# Gallus gallus HBB Hemoglobin subunit beta

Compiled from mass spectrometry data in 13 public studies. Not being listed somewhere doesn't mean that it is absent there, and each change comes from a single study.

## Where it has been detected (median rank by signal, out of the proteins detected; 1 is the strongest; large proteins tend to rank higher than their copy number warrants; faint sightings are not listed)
* brain  rank 4 of 6300 (1 study)
* blood plasma  rank 18 of 410 (2 studies, 4 to 31)
* breast muscle  rank 41 of 840 (2 studies, 16 to 66)
* liver  rank 82 of 3300 (2 studies, 1 to 160)
* blood serum  rank 13 of 29 (1 study)
* skeletal muscle  rank 180 of 1000 (1 study)
* DT40 cells  rank 1600 of 5100 (2 studies, 1000 to 2200)
* bursa of Fabricius (Gallus gallus with Reticuloendotheliosis virus)  rank 1700 of 5600 (1 study)

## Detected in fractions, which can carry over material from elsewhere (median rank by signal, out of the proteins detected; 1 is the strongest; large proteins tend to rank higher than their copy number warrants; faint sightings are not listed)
* pectoralis major muscle, sarcoplasmic reticulum  rank 84 of 1700 (1 study)
* DT40 cells, chromatin  rank 780 of 5700 (1 study)

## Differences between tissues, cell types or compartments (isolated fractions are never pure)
* migrasomes (collagen) vs cell body — Gallus gallus embryo cells — 1.6× higher (n=3)